Title: Small molecules in whole blood from healthy humans (negative-ion LC-MS)

Whole blood from healthy volunteers was extracted with cold methanol, acetonitrile and water and analysed by reversed-phase LC-MS in negative ion mode. This mode favours acidic compounds such as fatty acids, organic acids, sugar phosphates and nucleotides. The donors served as controls in a study of maple syrup urine disease.

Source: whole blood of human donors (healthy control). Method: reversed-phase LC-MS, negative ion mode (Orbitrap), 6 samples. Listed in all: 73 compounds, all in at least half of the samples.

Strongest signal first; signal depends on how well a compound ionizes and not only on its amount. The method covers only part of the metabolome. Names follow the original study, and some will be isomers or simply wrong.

rank	name
1	Palmitic acid
2	FA 18:1
3	Linoleic acid
4	Lactic acid
5	Citric acid
6	IMP
7	Phosphate
8	Malic acid
9	Uric acid
10	Fructose 1,6-bisphosphate
11	Glucose
12	alpha-Linolenic acid
13	ADP
14	Phosphoenolpyruvic acid
15	cIMP
16	Pyruvic acid
17	Dihomo-gamma-linolenic acid
18	Glyceraldehyde 3-phosphate or Dihydroxyacetone phosphate
19	3-Sulfocatechol
20	5-Oxoproline
21	2-Phosphoglyceric acid or 3-Phosphoglyceric acid
22	4-Methyl-2-oxopentanoic acid or 3-Methyl-2-oxopentanoic acid
23	2-Hydroxyglutaric acid or Citramalic acid
24	UDP
25	ATP
26	Glucose 6-phosphate
27	2-Oxoglutaric acid
28	N-Acetylneuraminic acid
29	3-Methyleneoxindole
30	Ribose 1-phosphate
31	Fumaric acid
32	Pyrophosphate
33	FA 14:1
34	Succinic acid
35	Ribose
36	Maltose
37	6-Phosphogluconic acid
38	Pelargonic acid
39	Glycerol 3-phosphate
40	Nicotinic acid mononucleotide
41	trans-4-Hydroxyproline
42	Rhamnose
43	N-Succinyl-glutamate 5-semialdehyde
44	2-Aminomuconic acid
45	S1P
46	Maltotriose
47	Arabitol
48	NADP+
49	5-Hydroxyindoleacetic acid
50	Phosphoethanolamine
51	3-Methyl-2-oxobutanoic acid
52	IDP
53	Cystine
54	N-Acetylornithine
55	GDP
56	5'-Phosphoribosyl-N-formylglycinamide
57	dAMP
58	UTP
59	Caprylic acid
60	UDP-glucose
61	UDP-N-acetylglucosamine
62	4-Pyridoxic acid
63	Cytidine
64	Hemin
65	Sedoheptulose 1-phosphate
66	Quinolinic acid
67	Pyridoxamine 5'-phosphate
68	Heptanoic acid
69	Indole-3-acetic acid
70	Erythrose 4-phosphate
71	GTP
72	CDP
73	Pyridoxal

Long-chain fatty acids (palmitic acid, FA 18:1 and linoleic acid) give the strongest signals. Lactate and glycolytic intermediates such as fructose 1,6-bisphosphate are also prominent, which fits the glycolytic metabolism of red blood cells. Free fatty acids are also common background signals in LC-MS, so their high rank may partly reflect contamination from solvents and plastics.